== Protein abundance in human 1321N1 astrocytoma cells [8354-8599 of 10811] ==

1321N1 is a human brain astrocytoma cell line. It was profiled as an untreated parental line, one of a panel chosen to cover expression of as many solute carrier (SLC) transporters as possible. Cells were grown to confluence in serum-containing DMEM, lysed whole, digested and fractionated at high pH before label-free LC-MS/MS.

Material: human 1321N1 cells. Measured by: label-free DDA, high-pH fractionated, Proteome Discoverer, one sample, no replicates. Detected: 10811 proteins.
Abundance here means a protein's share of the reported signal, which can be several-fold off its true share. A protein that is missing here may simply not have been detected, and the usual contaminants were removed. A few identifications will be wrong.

- PLEKHH1 – Pleckstrin homology domain-containing family H member 1 [Q9ULM0]	1.6 ppm
- MICB – MHC class I polypeptide-related sequence B [Q29980]	1.6 ppm
- SLC7A6OS – Probable RNA polymerase II nuclear localization protein SLC7A6OS [Q96CW6]	1.6 ppm
- ANGEL1 – Protein angel homolog 1 [Q9UNK9]	1.6 ppm
- TCF4 – Transcription factor 4 [P15884]	1.6 ppm
- ZNF324 – Zinc finger protein 324A [O75467]	1.6 ppm
- TYRP1 – 5,6-dihydroxyindole-2-carboxylic acid oxidase [P17643]	1.6 ppm
- PTOV1 – Prostate tumor-overexpressed gene 1 protein [Q86YD1]	1.6 ppm
- C2orf72 – Uncharacterized protein C2orf72 [A6NCS6]	1.6 ppm
- AMPD3 – AMP deaminase 3 [Q01432]	1.6 ppm
- TMCC3 – Transmembrane and coiled-coil domain protein 3 [Q9ULS5]	1.6 ppm
- RPP25 – Ribonuclease P protein subunit p25 [Q9BUL9]	1.6 ppm
- SVIP – Small VCP/p97-interacting protein [Q8NHG7]	1.6 ppm
- LIPT1 – Lipoyl amidotransferase LIPT1, mitochondrial [Q9Y234]	1.6 ppm
- PLEKHO1 – Pleckstrin homology domain-containing family O member 1 [Q53GL0]	1.6 ppm
- VSTM2L – V-set and transmembrane domain-containing protein 2-like protein [Q96N03]	1.6 ppm
- WDTC1 – WD and tetratricopeptide repeats protein 1 [Q8N5D0]	1.6 ppm
- BBLN – Bublin coiled-coil protein [Q9BUW7]	1.6 ppm
- FOXO4 – Forkhead box protein O4 [P98177]	1.6 ppm
- FBXW7 – F-box/WD repeat-containing protein 7 [Q969H0]	1.6 ppm
- PWWP2B – PWWP domain-containing protein 2B [Q6NUJ5]	1.6 ppm
- NR1H2 – Oxysterols receptor LXR-beta [P55055]	1.6 ppm
- ZIK1 – Zinc finger protein interacting with ribonucleoprotein K [Q3SY52]	1.6 ppm
- TCP11L2 – T-complex protein 11-like protein 2 [Q8N4U5]	1.6 ppm
- PAQR7 – Membrane progestin receptor alpha [Q86WK9]	1.6 ppm
- GGT1 – Glutathione hydrolase 1 proenzyme [P19440]	1.6 ppm
- ZNF250 – Zinc finger protein 250 [P15622]	1.6 ppm
- SIGIRR – Single Ig IL-1-related receptor [Q6IA17]	1.6 ppm
- EEF2KMT – Protein-lysine N-methyltransferase EEF2KMT [Q96G04]	1.6 ppm
- E2F7 – Transcription factor E2F7 [Q96AV8]	1.6 ppm
- FAM210B – Protein FAM210B, mitochondrial [Q96KR6]	1.6 ppm
- PRICKLE2 – Prickle-like protein 2 [Q7Z3G6]	1.6 ppm
- P2RX4 – P2X purinoceptor 4 [Q99571]	1.6 ppm
- SOX6 – Transcription factor SOX-6 [P35712]	1.6 ppm
- ENO3 – Beta-enolase [P13929]	1.6 ppm
- MATN3 – Matrilin-3 [O15232]	1.5 ppm
- CARMIL2 – Capping protein, Arp2/3 and myosin-I linker protein 2 [Q6F5E8]	1.5 ppm
- SIAH1 – E3 ubiquitin-protein ligase SIAH1 [Q8IUQ4]	1.5 ppm
- CEP162 – Centrosomal protein of 162 kDa [Q5TB80]	1.5 ppm
- NRP2 – Neuropilin-2 [O60462]	1.5 ppm
- PDLIM3 – PDZ and LIM domain protein 3 [Q53GG5]	1.5 ppm
- TAF1D – TATA box-binding protein-associated factor RNA polymerase I subunit D [Q9H5J8]	1.5 ppm
- PARP8 – Protein mono-ADP-ribosyltransferase PARP8 [Q8N3A8]	1.5 ppm
- EFCAB7 – EF-hand calcium-binding domain-containing protein 7 [A8K855]	1.5 ppm
- ABAT – 4-aminobutyrate aminotransferase, mitochondrial [P80404]	1.5 ppm
- PLAU – Urokinase-type plasminogen activator [P00749]	1.5 ppm
- PRKD1 – Serine/threonine-protein kinase D1 [Q15139]	1.5 ppm
- PKN3 – Serine/threonine-protein kinase N3 [Q6P5Z2]	1.5 ppm
- SH2D3A – SH2 domain-containing protein 3A [Q9BRG2]	1.5 ppm
- MGST3 – Glutathione S-transferase 3, mitochondrial [O14880]	1.5 ppm
- KIF3C – Kinesin-like protein KIF3C [O14782]	1.5 ppm
- KCTD1 – BTB/POZ domain-containing protein KCTD1 [Q719H9]	1.5 ppm
- ACVR2A – Activin receptor type-2A [P27037]	1.5 ppm
- LY75 – Lymphocyte antigen 75 [O60449]	1.5 ppm
- DYNC1I1 – Cytoplasmic dynein 1 intermediate chain 1 [O14576]	1.5 ppm
- GALNT4 – Polypeptide N-acetylgalactosaminyltransferase 4 [Q8N4A0]	1.5 ppm
- TRAPPC2B – Trafficking protein particle complex subunit 2B [P0DI82]	1.5 ppm
- TULP3 – Tubby-related protein 3 [O75386]	1.5 ppm
- SLC2A8 – Solute carrier family 2, facilitated glucose transporter member 8 [Q9NY64]	1.5 ppm
- CACHD1 – VWFA and cache domain-containing protein 1 [Q5VU97]	1.5 ppm
- SPNS1 – Protein spinster homolog 1 [Q9H2V7]	1.5 ppm
- LRP11 – Low-density lipoprotein receptor-related protein 11 [Q86VZ4]	1.5 ppm
- RHOF – Rho-related GTP-binding protein RhoF [Q9HBH0]	1.5 ppm
- EDEM1 – ER degradation-enhancing alpha-mannosidase-like protein 1 [Q92611]	1.5 ppm
- ATP23 – Mitochondrial inner membrane protease ATP23 homolog [Q9Y6H3]	1.5 ppm
- GPBP1 – Vasculin [Q86WP2]	1.5 ppm
- YIF1A – Protein YIF1A [O95070]	1.5 ppm
- PANK1 – Pantothenate kinase 1 [Q8TE04]	1.5 ppm
- TMEM129 – E3 ubiquitin-protein ligase TM129 [A0AVI4]	1.5 ppm
- MPC1 – Mitochondrial pyruvate carrier 1 [Q9Y5U8]	1.5 ppm
- C5orf34 – Uncharacterized protein C5orf34 [Q96MH7]	1.5 ppm
- ANKRD10 – Ankyrin repeat domain-containing protein 10 [Q9NXR5]	1.5 ppm
- KLHL20 – Kelch-like protein 20 [Q9Y2M5]	1.5 ppm
- SPATC1L – Speriolin-like protein [Q9H0A9]	1.5 ppm
- LRRC8B – Volume-regulated anion channel subunit LRRC8B [Q6P9F7]	1.5 ppm
- ZNF205 – Transcriptional repressor RHIT [O95201]	1.5 ppm
- PRKG2 – cGMP-dependent protein kinase 2 [Q13237]	1.5 ppm
- TAF12 – Transcription initiation factor TFIID subunit 12 [Q16514]	1.5 ppm
- ADAMTSL1 – ADAMTS-like protein 1 [Q8N6G6]	1.5 ppm
- NEK3 – Serine/threonine-protein kinase Nek3 [P51956]	1.5 ppm
- UMAD1 – UBAP1-MVB12-associated (UMA)-domain containing protein 1 [C9J7I0]	1.5 ppm
- TLCD4 – TLC domain-containing protein 4 [Q96MV1]	1.5 ppm
- ZNF319 – Zinc finger protein 319 [Q9P2F9]	1.5 ppm
- DEPTOR – DEP domain-containing mTOR-interacting protein [Q8TB45]	1.5 ppm
- ZBTB20 – Zinc finger and BTB domain-containing protein 20 [Q9HC78]	1.5 ppm
- HAS2 – Hyaluronan synthase 2 [Q92819]	1.5 ppm
- SYTL2 – Synaptotagmin-like protein 2 [Q9HCH5]	1.5 ppm
- SLC17A5 – Sialin [Q9NRA2]	1.5 ppm
- SPIN4 – Spindlin-4 [Q56A73]	1.5 ppm
- IFT88 – Intraflagellar transport protein 88 homolog [Q13099]	1.5 ppm
- PTCD2 – Pentatricopeptide repeat-containing protein 2, mitochondrial [Q8WV60]	1.5 ppm
- AP4S1 – AP-4 complex subunit sigma-1 [Q9Y587]	1.5 ppm
- NEIL3 – Endonuclease 8-like 3 [Q8TAT5]	1.5 ppm
- DNAJC12 – DnaJ homolog subfamily C member 12 [Q9UKB3]	1.5 ppm
- CEP295 – Centrosomal protein of 295 kDa [Q9C0D2]	1.5 ppm
- DOLK – Dolichol kinase [Q9UPQ8]	1.5 ppm
- S100PBP – S100P-binding protein [Q96BU1]	1.5 ppm
- RNF146 – E3 ubiquitin-protein ligase RNF146 [Q9NTX7]	1.5 ppm
- KLK15 – Kallikrein-15 [Q9H2R5]	1.5 ppm
- FAM171B – Protein FAM171B [Q6P995]	1.5 ppm
- REST – RE1-silencing transcription factor [Q13127]	1.5 ppm
- DDC – Aromatic-L-amino-acid decarboxylase [P20711]	1.5 ppm
- TBC1D8 – TBC1 domain family member 8 [O95759]	1.5 ppm
- ZNF14 – Zinc finger protein 14 [P17017]	1.5 ppm
- NBL1 – Neuroblastoma suppressor of tumorigenicity 1 [P41271]	1.5 ppm
- TBC1D12 – TBC1 domain family member 12 [O60347]	1.5 ppm
- PBX3 – Pre-B-cell leukemia transcription factor 3 [P40426]	1.5 ppm
- STON1 – Stonin-1 [Q9Y6Q2]	1.5 ppm
- MYRF – Myelin regulatory factor [Q9Y2G1]	1.4 ppm
- UST – Uronyl 2-sulfotransferase [Q9Y2C2]	1.4 ppm
- SPTLC3 – Serine palmitoyltransferase 3 [Q9NUV7]	1.4 ppm
- VGLL4 – Transcription cofactor vestigial-like protein 4 [Q14135]	1.4 ppm
- RNF8 – E3 ubiquitin-protein ligase RNF8 [O76064]	1.4 ppm
- ZNF865 – Zinc finger protein 865 [P0CJ78]	1.4 ppm
- HMBOX1 – Homeobox-containing protein 1 [Q6NT76]	1.4 ppm
- LRRC49 – Leucine-rich repeat-containing protein 49 [Q8IUZ0]	1.4 ppm
- KIF24 – Kinesin-like protein KIF24 [Q5T7B8]	1.4 ppm
- CRABP1 – Cellular retinoic acid-binding protein 1 [P29762]	1.4 ppm
- ARL5B – ADP-ribosylation factor-like protein 5B [Q96KC2]	1.4 ppm
- FZD5 – Frizzled-5 [Q13467]	1.4 ppm
- CCNE2 – G1/S-specific cyclin-E2 [O96020]	1.4 ppm
- TXNIP – Thioredoxin-interacting protein [Q9H3M7]	1.4 ppm
- PSMB9 – Proteasome subunit beta type-9 [P28065]	1.4 ppm
- TMEM19 – Transmembrane protein 19 [Q96HH6]	1.4 ppm
- TOB1 – Protein Tob1 [P50616]	1.4 ppm
- RAB3D – Ras-related protein Rab-3D [O95716]	1.4 ppm
- SYBU – Syntabulin [Q9NX95]	1.4 ppm
- TPGS2 – Tubulin polyglutamylase complex subunit 2 [Q68CL5]	1.4 ppm
- FBXL4 – F-box/LRR-repeat protein 4 [Q9UKA2]	1.4 ppm
- TMEM104 – Transmembrane protein 104 [Q8NE00]	1.4 ppm
- NDUFV3 – NADH dehydrogenase [ubiquinone] flavoprotein 3, mitochondrial [P56181]	1.4 ppm
- PLXNB3 – Plexin-B3 [Q9ULL4]	1.4 ppm
- MYC – Myc proto-oncogene protein [P01106]	1.4 ppm
- CRAMP1 – Protein cramped-like [Q96RY5]	1.4 ppm
- PRPF40B – Pre-mRNA-processing factor 40 homolog B [Q6NWY9]	1.4 ppm
- FAM135A – Protein FAM135A [Q9P2D6]	1.4 ppm
- ZFX – Zinc finger X-chromosomal protein [P17010]	1.4 ppm
- ABCC10 – ATP-binding cassette sub-family C member 10 [Q5T3U5]	1.4 ppm
- MDFIC – MyoD family inhibitor domain-containing protein [Q9P1T7]	1.4 ppm
- CMPK2 – UMP-CMP kinase 2, mitochondrial [Q5EBM0]	1.4 ppm
- FOXA1 – Hepatocyte nuclear factor 3-alpha [P55317]	1.4 ppm
- TSPAN9 – Tetraspanin-9 [O75954]	1.4 ppm
- SGCB – Beta-sarcoglycan [Q16585]	1.4 ppm
- RBM38 – RNA-binding protein 38 [Q9H0Z9]	1.4 ppm
- MFSD5 – Molybdate-anion transporter [Q6N075]	1.4 ppm
- SERPINB2 – Plasminogen activator inhibitor 2 [P05120]	1.4 ppm
- OTUB2 – Ubiquitin thioesterase OTUB2 [Q96DC9]	1.4 ppm
- ACOT11 – Acyl-coenzyme A thioesterase 11 [Q8WXI4]	1.4 ppm
- SERPING1 – Plasma protease C1 inhibitor [P05155]	1.4 ppm
- KMT5A – N-lysine methyltransferase KMT5A [Q9NQR1]	1.4 ppm
- ACTN3 – Alpha-actinin-3 [Q08043]	1.4 ppm
- COL26A1 – Collagen alpha-1(XXVI) chain [Q96A83]	1.4 ppm
- MAP2 – Microtubule-associated protein 2 [P11137]	1.4 ppm
- SDR39U1 – Epimerase family protein SDR39U1 [Q9NRG7]	1.4 ppm
- LCORL – Ligand-dependent nuclear receptor corepressor-like protein [Q8N3X6]	1.4 ppm
- SLC2A13 – Proton myo-inositol cotransporter [Q96QE2]	1.4 ppm
- HPSE – Heparanase [Q9Y251]	1.4 ppm
- PALM – Paralemmin-1 [O75781]	1.4 ppm
- MAGEC1 – Melanoma-associated antigen C1 [O60732]	1.4 ppm
- CAB39L – Calcium-binding protein 39-like [Q9H9S4]	1.4 ppm
- ASGR2 – Asialoglycoprotein receptor 2 [P07307]	1.4 ppm
- ABCC3 – ATP-binding cassette sub-family C member 3 [O15438]	1.4 ppm
- LTBP4 – Latent-transforming growth factor beta-binding protein 4 [Q8N2S1]	1.4 ppm
- SNRNP25 – U11/U12 small nuclear ribonucleoprotein 25 kDa protein [Q9BV90]	1.4 ppm
- MCOLN3 – Mucolipin-3 [Q8TDD5]	1.4 ppm
- RNF141 – RING finger protein 141 [Q8WVD5]	1.4 ppm
- CDH17 – Cadherin-17 [Q12864]	1.4 ppm
- TRIM8 – E3 ubiquitin-protein ligase TRIM8 [Q9BZR9]	1.4 ppm
- MLLT3 – Protein AF-9 [P42568]	1.4 ppm
- RGS19 – Regulator of G-protein signaling 19 [P49795]	1.4 ppm
- LIFR – Leukemia inhibitory factor receptor [P42702]	1.4 ppm
- TOX – Thymocyte selection-associated high mobility group box protein TOX [O94900]	1.4 ppm
- TMEM132E – Transmembrane protein 132E [Q6IEE7]	1.4 ppm
- SPON1 – Spondin-1 [Q9HCB6]	1.4 ppm
- CBLC – E3 ubiquitin-protein ligase CBL-C [Q9ULV8]	1.4 ppm
- ZGRF1 – 5'-3' DNA helicase ZGRF1 [Q86YA3]	1.4 ppm
- TMEM67 – Meckelin [Q5HYA8]	1.4 ppm
- FA2H – Fatty acid 2-hydroxylase [Q7L5A8]	1.4 ppm
- CYREN – Cell cycle regulator of non-homologous end joining [Q9BWK5]	1.4 ppm
- MZT2A – Mitotic-spindle organizing protein 2A [Q6P582]	1.4 ppm
- FEM1A – Protein fem-1 homolog A [Q9BSK4]	1.4 ppm
- MPLKIP – M-phase-specific PLK1-interacting protein [Q8TAP9]	1.4 ppm
- ALPP – Alkaline phosphatase, placental type [P05187]	1.4 ppm
- RFX2 – DNA-binding protein RFX2 [P48378]	1.4 ppm
- RUNDC1 – RUN domain-containing protein 1 [Q96C34]	1.4 ppm
- RGMB – Repulsive guidance molecule B [Q6NW40]	1.4 ppm
- ANKS4B – Ankyrin repeat and SAM domain-containing protein 4B [Q8N8V4]	1.4 ppm
- VAMP4 – Vesicle-associated membrane protein 4 [O75379]	1.4 ppm
- POLR1H – DNA-directed RNA polymerase I subunit RPA12 [Q9P1U0]	1.4 ppm
- ZCRB1 – Zinc finger CCHC-type and RNA-binding motif-containing protein 1 [Q8TBF4]	1.4 ppm
- ZNF189 – Zinc finger protein 189 [O75820]	1.3 ppm
- SAT2 – Thialysine N-epsilon-acetyltransferase [Q96F10]	1.3 ppm
- DIP2C – Disco-interacting protein 2 homolog C [Q9Y2E4]	1.3 ppm
- KLHL8 – Kelch-like protein 8 [Q9P2G9]	1.3 ppm
- RNF121 – E3 ubiquitin ligase RNF121 [Q9H920]	1.3 ppm
- GKAP1 – G kinase-anchoring protein 1 [Q5VSY0]	1.3 ppm
- RBM18 – Probable RNA-binding protein 18 [Q96H35]	1.3 ppm
- CDC42EP2 – Cdc42 effector protein 2 [O14613]	1.3 ppm
- KCNB1 – Potassium voltage-gated channel subfamily B member 1 [Q14721]	1.3 ppm
- RASSF3 – Ras association domain-containing protein 3 [Q86WH2]	1.3 ppm
- ASB8 – Ankyrin repeat and SOCS box protein 8 [Q9H765]	1.3 ppm
- CPEB4 – Cytoplasmic polyadenylation element-binding protein 4 [Q17RY0]	1.3 ppm
- DLG2 – Disks large homolog 2 [Q15700]	1.3 ppm
- TRIAP1 – TP53-regulated inhibitor of apoptosis 1 [O43715]	1.3 ppm
- MLF1 – Myeloid leukemia factor 1 [P58340]	1.3 ppm
- CASTOR2 – Cytosolic arginine sensor for mTORC1 subunit 2 [A6NHX0]	1.3 ppm
- PPP4R3C – Protein PPP4R3C [Q6ZMV5]	1.3 ppm
- ZNF709 – Zinc finger protein 709 [Q8N972]	1.3 ppm
- NEDD9 – Enhancer of filamentation 1 [Q14511]	1.3 ppm
- EVL – Ena/VASP-like protein [Q9UI08]	1.3 ppm
- ZNF711 – Zinc finger protein 711 [Q9Y462]	1.3 ppm
- CREG1 – Protein CREG1 [O75629]	1.3 ppm
- MGST2 – Microsomal glutathione S-transferase 2 [Q99735]	1.3 ppm
- RELN – Reelin [P78509]	1.3 ppm
- ARL4A – ADP-ribosylation factor-like protein 4A [P40617]	1.3 ppm
- RILPL2 – RILP-like protein 2 [Q969X0]	1.3 ppm
- TUBAL3 – Tubulin alpha chain-like 3 [A6NHL2]	1.3 ppm
- PRMT2 – Protein arginine N-methyltransferase 2 [P55345]	1.3 ppm
- FBXO44 – F-box only protein 44 [Q9H4M3]	1.3 ppm
- STK16 – Serine/threonine-protein kinase 16 [O75716]	1.3 ppm
- GSTA4 – Glutathione S-transferase A4 [O15217]	1.3 ppm
- ZNF584 – Zinc finger protein 584 [Q8IVC4]	1.3 ppm
- C4BPA – C4b-binding protein alpha chain [P04003]	1.3 ppm
- MROH6 – Maestro heat-like repeat-containing protein family member 6 [A6NGR9]	1.3 ppm
- BTBD8 – BTB/POZ domain-containing protein 8 [Q5XKL5]	1.3 ppm
- ZNF197 – Zinc finger protein 197 [O14709]	1.3 ppm
- RBM48 – RNA-binding protein 48 [Q5RL73]	1.3 ppm
- PAQR3 – Progestin and adipoQ receptor family member 3 [Q6TCH7]	1.3 ppm
- SLC2A6 – Solute carrier family 2, facilitated glucose transporter member 6 [Q9UGQ3]	1.3 ppm
- KCNJ2 – Inward rectifier potassium channel 2 [P63252]	1.3 ppm
- IFIT2 – Interferon-induced protein with tetratricopeptide repeats 2 [P09913]	1.3 ppm
- SLC35G2 – Solute carrier family 35 member G2 [Q8TBE7]	1.3 ppm
- DENND2C – DENN domain-containing protein 2C [Q68D51]	1.3 ppm
- CDK11A – Cyclin-dependent kinase 11A [Q9UQ88]	1.3 ppm
- TMEM259 – Membralin [Q4ZIN3]	1.3 ppm
- DGKQ – Diacylglycerol kinase theta [P52824]	1.3 ppm
- TP53I11 – Tumor protein p53-inducible protein 11 [O14683]	1.3 ppm
- ANTKMT – Adenine nucleotide translocase lysine N-methyltransferase [Q9BQD7]	1.3 ppm
- TMEM64 – Transmembrane protein 64 [Q6YI46]	1.3 ppm
- TMEM256 – Transmembrane protein 256 [Q8N2U0]	1.3 ppm
- PTPN21 – Tyrosine-protein phosphatase non-receptor type 21 [Q16825]	1.3 ppm
- MFSD4B – Sodium-dependent glucose transporter 1 [Q5TF39]	1.3 ppm
- BMF – Bcl-2-modifying factor [Q96LC9]	1.3 ppm
- DDX11 – ATP-dependent DNA helicase DDX11 [Q96FC9]	1.3 ppm
- DNAJB9 – DnaJ homolog subfamily B member 9 [Q9UBS3]	1.3 ppm
- TMEM219 – Insulin-like growth factor-binding protein 3 receptor [Q86XT9]	1.3 ppm